== Epha6 – Ephrin type-A receptor 6, Mus musculus [Q62413] ==

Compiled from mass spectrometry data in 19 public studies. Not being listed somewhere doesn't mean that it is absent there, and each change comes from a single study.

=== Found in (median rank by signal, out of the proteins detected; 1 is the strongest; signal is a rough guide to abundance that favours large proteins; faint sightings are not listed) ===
kidney glomerulus | no. 2700 of 8800 (1 study)
dentate gyrus | no. 2400 of 4700 (1 study)
primary neurons | no. 3900 of 9200 (1 study)
hippocampus | no. 3100 of 5100 (8 studies, middle half 3000 to 3600)
brain | no. 5000 of 9400 (3 studies, 4100 to 5300)
striatum | no. 4900 of 8300 (2 studies, 4300 to 5500)
hippocampal neurons | no. 4900 of 8000 (1 study)
liver | no. 6200 of 11000 (1 study)
kidney | no. 6400 of 11000 (1 study)
cerebral cortex | no. 5800 of 8600 (1 study)

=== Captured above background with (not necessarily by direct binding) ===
PSD95 intrabody-TurboID vs control TurboID, wild-type mice, 1 month, in biotinylated proteins captured from hippocampal CA1 pyramidal neurons of mice: 2.6-fold (n=4)
PSD95 intrabody-TurboID vs control TurboID, AppNL-G-F mice, 1 month, in biotinylated proteins captured from hippocampal CA1 pyramidal neurons of mice: 2.8-fold (n=4)
PSD95-TurboID in stratum oriens vs control TurboID, in biotinylated proteins captured from hippocampal CA1 of mice: 3.2-fold (n=4)
PSD95-TurboID in stratum radiatum vs control TurboID, in biotinylated proteins captured from hippocampal CA1 of mice: 4.5-fold (n=4)
PSD95 intrabody-TurboID vs control TurboID, in biotinylated proteins captured from hippocampal CA1 pyramidal neurons of mice: 2.5-fold (n=4)

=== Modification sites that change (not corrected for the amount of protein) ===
Y830 phosphorylation (Q62413): pilocarpine-induced status epilepticus vs mock treatment, both 24 h after, diazepam given to both, in hippocampus of adult male C57BL/6N mice: 1.4-fold higher (n=4)